MMS19 nucleotide excision repair protein (Mms19), Drosophila melanogaster

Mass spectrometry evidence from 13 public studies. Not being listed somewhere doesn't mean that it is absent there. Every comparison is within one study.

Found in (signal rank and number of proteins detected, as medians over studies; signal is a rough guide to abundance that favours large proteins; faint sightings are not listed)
- S2R+ cells [#480 of 4200 (1 study)]
- preblastoderm embryo extract [#440 of 2500 (1 study)]
- testis [#990 of 5700 (1 study)]
- embryo [#810 of 1600 (1 study)]
- midgut [#970 of 1400 (1 study)]
- whole body [#1900 of 4900 (2 studies, 1700 to 2000)]
- prepupa [#2500 of 6900 (1 study)]
- larva [#2200 of 5100 (2 studies, 1900 to 2600)]
- head [#2600 of 5300 (3 studies, 2300 to 2800)]

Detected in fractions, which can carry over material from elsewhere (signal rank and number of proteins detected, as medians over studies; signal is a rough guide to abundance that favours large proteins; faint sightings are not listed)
- S2 cells, lipid droplets [#610 of 4100 (1 study)]
- L2-4 cells, cytoplasm [#950 of 3300 (1 study)]

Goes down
- fat body of third instar Drosophila melanogaster larvae | POLγ exonuclease-deficient mtDNA mutator vs tamas wild-type control | 1.5x (n=4)